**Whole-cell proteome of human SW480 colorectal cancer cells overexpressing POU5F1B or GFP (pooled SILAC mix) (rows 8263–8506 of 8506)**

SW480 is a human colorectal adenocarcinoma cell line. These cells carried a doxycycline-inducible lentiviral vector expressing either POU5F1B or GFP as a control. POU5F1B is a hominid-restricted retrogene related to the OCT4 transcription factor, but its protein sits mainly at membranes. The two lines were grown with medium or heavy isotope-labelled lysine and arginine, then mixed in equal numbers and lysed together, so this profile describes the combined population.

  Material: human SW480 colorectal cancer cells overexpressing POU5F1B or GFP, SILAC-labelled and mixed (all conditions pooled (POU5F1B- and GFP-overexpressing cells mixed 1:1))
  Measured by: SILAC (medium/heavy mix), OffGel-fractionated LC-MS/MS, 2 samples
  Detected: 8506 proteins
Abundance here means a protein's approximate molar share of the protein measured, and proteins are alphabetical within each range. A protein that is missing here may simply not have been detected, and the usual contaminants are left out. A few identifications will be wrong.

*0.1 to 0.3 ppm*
  ABCA2 (ATP-binding cassette sub-family A member 2)
  ADAT1 (tRNA-specific adenosine deaminase 1)
  ADNP2 (Activity-dependent neuroprotector homeobox protein 2)
  ANKRD12 (Ankyrin repeat domain-containing protein 12)
  ANPEP (Aminopeptidase N)
  ANTXR1 (Anthrax toxin receptor 1)
  ARHGEF4 (Rho guanine nucleotide exchange factor 4)
  BCL9 (B-cell CLL/lymphoma 9 protein)
  BRF2 (Transcription factor IIIB 50 kDa subunit)
  CCSER2 (Serine-rich coiled-coil domain-containing protein 2)
  CDH13 (Cadherin-13)
  CHN2 (Beta-chimaerin)
  CRYBG1 (Beta/gamma crystallin domain-containing protein 1)
  DEF8 (Differentially expressed in FDCP 8 homolog)
  DNAJC22 (DnaJ homolog subfamily C member 22)
  DPY19L4 (Probable C-mannosyltransferase DPY19L4)
  E2F8 (Transcription factor E2F8)
  EFNA4 (Ephrin-A4)
  EGFL7 (Epidermal growth factor-like protein 7)
  ERAP2 (Endoplasmic reticulum aminopeptidase 2)
  FANCM (Fanconi anemia group M protein)
  FLT4 (Vascular endothelial growth factor receptor 3)
  FOXN3/FOXN2 (Forkhead box protein N3)
  GRIP2 (Glutamate receptor-interacting protein 2)
  HAGHL (Hydroxyacylglutathione hydrolase-like protein)
  HMGXB3 (HMG domain-containing protein 3)
  HMX3 (Homeobox protein HMX3)
  IFNAR2-IL10RB (Interferon alpha/beta receptor 2)
  IL27RA (Interleukin-27 receptor subunit alpha)
  IPP (Actin-binding protein IPP)
  KCTD1 (BTB/POZ domain-containing protein KCTD1)
  KDM4D (Lysine-specific demethylase 4D)
  LGALS9 (Galectin-9)
  LRRC46 (Leucine-rich repeat-containing protein 46)
  MAP3K9/MAP3K10 (Mitogen-activated protein kinase kinase kinase 9)
  MARCHF7 (E3 ubiquitin-protein ligase MARCHF7)
  MICA (MHC class I polypeptide-related sequence A)
  MPND (MPN domain containing)
  NAA60 (N-alpha-acetyltransferase 60)
  NHS (Actin remodeling regulator NHS)
  PCDHGC3 (Protocadherin gamma-C3)
  PDGFRB (Platelet-derived growth factor receptor beta)
  RESF1 (Retroelement silencing factor 1)
  REST (RE1-silencing transcription factor)
  REV1 (DNA repair protein REV1)
  RFX7 (DNA-binding protein RFX7)
  SEMA3G (Semaphorin-3G)
  SH2B3 (SH2B adapter protein 3)
  SHFL (Shiftless antiviral inhibitor of ribosomal frameshifting protein)
  SLC4A11 (Solute carrier family 4 member 11)
  SLC50A1 (Sugar transporter SWEET1)
  TBC1D12 (TBC1 domain family member 12)
  TENM3 (Teneurin-3)
  TET2 (Methylcytosine dioxygenase TET2)
  TMEM63C (Osmosensitive cation channel TMEM63C)
  TNFRSF1A (Tumor necrosis factor receptor superfamily member 1A)
  TYRO3 (Tyrosine-protein kinase receptor TYRO3)
  VILL (Villin-like protein)
  WHAMM (WASP homolog-associated protein with actin, membranes and microtubules)
  ZC3H6 (Zinc finger CCCH domain-containing protein 6)
  ZNF337 (Zinc finger protein 337)
  ZNF443/ZNF799 (Zinc finger protein 443)
  ZNF484 (Zinc finger protein 484)
  ZNF551 (Zinc finger protein 551)
  ZNF567 (Zinc finger protein 567)
  ZNF646 (Zinc finger protein 646)
  ZNF71 (Endothelial zinc finger protein induced by tumor necrosis factor alpha)
  ZNF850 (Zinc finger protein 850)

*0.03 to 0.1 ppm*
  ADAMTSL2 (ADAMTS-like protein 2)
  AFAP1L1 (Actin filament-associated protein 1-like 1)
  AHI1 (Jouberin)
  ALK (ALK tyrosine kinase receptor)
  ANKRD13D (Ankyrin repeat domain-containing protein 13D)
  ANKRD44 (Serine/threonine-protein phosphatase 6 regulatory ankyrin repeat subunit B)
  ARHGAP42 (Rho GTPase-activating protein 42)
  ARHGEF10L (Rho guanine nucleotide exchange factor 10-like protein)
  ASIC1 (Acid-sensing ion channel 1)
  ATP9B (Probable phospholipid-transporting ATPase IIB)
  B3GNT9 (UDP-GlcNAc:betaGal beta-1,3-N-acetylglucosaminyltransferase 9)
  BCHE (Cholinesterase)
  C1QTNF3 (Complement C1q tumor necrosis factor-related protein 3)
  CA2 (Carbonic anhydrase 2)
  CAPRIN2 (Caprin-2)
  CCDC3 (Coiled-coil domain-containing protein 3)
  CCDC73 (Coiled-coil domain-containing protein 73)
  CEMIP (Cell migration-inducing and hyaluronan-binding protein)
  CGRRF1 (Cell growth regulator with RING finger domain protein 1)
  CHPF2 (Chondroitin sulfate glucuronyltransferase)
  CLSTN2 (Calsyntenin-2)
  CMPK2 (UMP-CMP kinase 2, mitochondrial)
  COL12A1 (Collagen alpha-1(XII) chain)
  COL1A2 (Collagen alpha-2(I) chain)
  COL4A1 (Collagen alpha-1(IV) chain)
  CRIM1 (Cysteine-rich motor neuron 1 protein)
  CTSK (Cathepsin K)
  CUL9 (Cullin-9)
  CXCL16 (C-X-C motif chemokine 16)
  DCBLD1 (Discoidin, CUB and LCCL domain-containing protein 1)
  DENND3 (DENN domain-containing protein 3)
  DGKD (Diacylglycerol kinase delta)
  DZIP1L (Cilium assembly protein DZIP1L)
  EFEMP1 (EGF-containing fibulin-like extracellular matrix protein 1)
  ELFN1 (Protein ELFN1)
  EPHB6 (Ephrin type-B receptor 6)
  ERBB3 (Receptor tyrosine-protein kinase erbB-3)
  ETAA1 (Ewing's tumor-associated antigen 1)
  EXTL3 (Exostosin-like 3)
  F10 (Coagulation factor X)
  F1N455
  FGGY (FGGY carbohydrate kinase domain-containing protein)
  FHDC1 (FH2 domain-containing protein 1)
  FRAS1 (Extracellular matrix organizing protein FRAS1)
  FREM2 (FRAS1-related extracellular matrix protein 2)
  FRY (Protein furry homolog)
  FZD3 (Frizzled-3)
  GCNT1 (Beta-1,3-galactosyl-O-glycosyl-glycoprotein beta-1,6-N-acetylglucosaminyltransferase)
  GTPBP2 (GTP-binding protein 2)
  HERC6 (Probable E3 ubiquitin-protein ligase HERC6)
  HGD (Homogentisate 1,2-dioxygenase)
  HIVEP1 (Zinc finger protein 40)
  HMSD (Serpin-like protein HMSD)
  IGFN1 (Immunoglobulin-like and fibronectin type III domain-containing protein 1)
  INTS6L (Integrator complex subunit 6-like)
  ISM2 (Isthmin-2)
  KANK1 (KN motif and ankyrin repeat domain-containing protein 1)
  KAT6B (Histone acetyltransferase KAT6B)
  KATNIP (Katanin-interacting protein)
  KCNJ5 (G protein-activated inward rectifier potassium channel 4)
  KDM4C (Lysine-specific demethylase 4C)
  KDM5B (Lysine-specific demethylase 5B)
  LCA5 (Lebercilin)
  LRRC49 (Leucine-rich repeat-containing protein 49)
  LRRC8C (Volume-regulated anion channel subunit LRRC8C)
  MAST4 (Microtubule-associated serine/threonine-protein kinase 4)
  MERTK (Tyrosine-protein kinase Mer)
  METTL4 (N(6)-adenine-specific methyltransferase METTL4)
  MFHAS1 (Malignant fibrous histiocytoma-amplified sequence 1)
  MGAM2 (Probable maltase-glucoamylase 2)
  MLH3 (DNA mismatch repair protein Mlh3)
  MTCL1 (Microtubule cross-linking factor 1)
  MTF1 (Metal regulatory transcription factor 1)
  MTUS1 (Microtubule-associated tumor suppressor 1)
  MYO9A (Unconventional myosin-IXa)
  NID1 (Nidogen-1)
  NOD2 (Nucleotide-binding oligomerization domain-containing protein 2)
  NOTCH3 (Neurogenic locus notch homolog protein 3)
  OBSCN (Obscurin)
  OGG1 (N-glycosylase/DNA lyase)
  OLFML2A (Olfactomedin-like protein 2A)
  PALB2 (Partner and localizer of BRCA2)
  PCDH1 (Protocadherin-1)
  PCSK6 (Proprotein convertase subtilisin/kexin type 6)
  PHLPP2 (PH domain leucine-rich repeat-containing protein phosphatase 2)
  PIAS2 (E3 SUMO-protein ligase PIAS2)
  PIAS3 (E3 SUMO-protein ligase PIAS3)
  PIGN (GPI ethanolamine phosphate transferase 1)
  PLXDC2 (Plexin domain-containing protein 2)
  PLXNA3 (Plexin-A3)
  PPP1R15B (Protein phosphatase 1 regulatory subunit 15B)
  PRICKLE3 (Prickle planar cell polarity protein 3)
  PRSS23 (Serine protease 23)
  PSG1 (Pregnancy-specific beta-1-glycoprotein 1)
  REV3L (DNA polymerase zeta catalytic subunit)
  ROR1 (Inactive tyrosine-protein kinase transmembrane receptor ROR1)
  SCARF2 (Scavenger receptor class F member 2)
  SDCBP2 (Syntenin-2)
  SEMA4B (Semaphorin-4B)
  SEMA5A (Semaphorin-5A)
  SETDB2 (Histone-lysine N-methyltransferase SETDB2)
  SH3TC2 (SH3 domain and tetratricopeptide repeat-containing protein 2)
  SHROOM4 (Protein Shroom4)
  SLF1 (SMC5-SMC6 complex localization factor protein 1)
  SREBF2 (Sterol regulatory element-binding protein 2)
  SRPX (Sushi repeat-containing protein SRPX)
  STK36 (Serine/threonine-protein kinase 36)
  STOX1 (Storkhead-box protein 1)
  STOX2 (Storkhead-box protein 2)
  SYDE2 (Rho GTPase-activating protein SYDE2)
  TBC1D8B (TBC1 domain family member 8B)
  TCN2 (Transcobalamin-2)
  TGFBR3 (Transforming growth factor beta receptor type 3)
  THSD1 (Thrombospondin type-1 domain-containing protein 1)
  TIGD5 (Tigger transposable element-derived protein 5)
  TNXB (Tenascin-X)
  TSNARE1 (t-SNARE domain-containing protein 1)
  WDR90 (WD repeat-containing protein 90)
  WNK4 (Serine/threonine-protein kinase WNK4)
  WWC2 (Protein WWC2)
  ZC3H3 (Zinc finger CCCH domain-containing protein 3)
  ZNF101 (Zinc finger protein 101)
  ZNF140 (Zinc finger protein 140)
  ZNF142 (Zinc finger protein 142)
  ZNF234 (Zinc finger protein 234)
  ZNF268 (Zinc finger protein 268)
  ZNF33A (Zinc finger protein 33A)
  ZNF624 (Zinc finger protein 624)
  ZNF711 (Zinc finger protein 711)
  ZNF721 (Zinc finger protein 721)
  ZNF749 (Zinc finger protein 749)
  ZNF823 (Zinc finger protein 823)
  ZNF836 (Zinc finger protein 836)
  ZNF841 (Zinc finger protein 841)

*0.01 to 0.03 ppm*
  ABCA3 (Phospholipid-transporting ATPase ABCA3)
  ADAMTS8 (A disintegrin and metalloproteinase with thrombospondin motifs 8)
  ADGRL1 (Adhesion G protein-coupled receptor L1)
  CHGB (Secretogranin-1)
  COL5A1 (Collagen alpha-1(V) chain)
  COL6A3 (Collagen alpha-3(VI) chain)
  CPNE8 (Copine-8)
  CSPG4 (Chondroitin sulfate proteoglycan 4)
  DOP1A (Protein DOP1A)
  FAM13B (Protein FAM13B)
  FOXO6 (Forkhead box protein O6)
  HIVEP2 (Transcription factor HIVEP2)
  JRK (Jerky protein homolog)
  KAT2B (Histone acetyltransferase KAT2B)
  KIF3C (Kinesin-like protein KIF3C)
  KREMEN1 (Kremen protein 1)
  LCAT (Phosphatidylcholine-sterol acyltransferase)
  LGR5 (Leucine-rich repeat-containing G-protein coupled receptor 5)
  LRFN3 (Leucine-rich repeat and fibronectin type-III domain-containing protein 3)
  LRIG2 (Leucine-rich repeats and immunoglobulin-like domains protein 2)
  LRP6 (Low-density lipoprotein receptor-related protein 6)
  MAGEF1 (Melanoma-associated antigen F1)
  NDST1 (Bifunctional heparan sulfate N-deacetylase/N-sulfotransferase 1)
  NRG2 (Pro-neuregulin-2, membrane-bound isoform)
  PKHD1L1 (Fibrocystin-L)
  PLEKHG5 (Pleckstrin homology domain-containing family G member 5)
  PTPRU (Receptor-type tyrosine-protein phosphatase U)
  SCAPER (S phase cyclin A-associated protein in the endoplasmic reticulum)
  SIPA1L2 (Signal-induced proliferation-associated 1-like protein 2)
  ST6GAL1 (Beta-galactoside alpha-2,6-sialyltransferase 1)
  SUCO (SUN domain-containing ossification factor)
  ZNF227 (Zinc finger protein 227)

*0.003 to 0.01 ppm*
  CD82 (CD82 antigen)
  COL7A1 (Collagen alpha-1(VII) chain)
  FAT4 (Protocadherin Fat 4)
  HMCN1 (Hemicentin-1)
  HMCN2 (Hemicentin-2)
  KIAA1549 (UPF0606 protein KIAA1549)
  LAMA2 (Laminin subunit alpha-2)
  MEGF6 (Multiple epidermal growth factor-like domains protein 6)
  PAPLN (Papilin)
  TNFRSF21 (Tumor necrosis factor receptor superfamily member 21)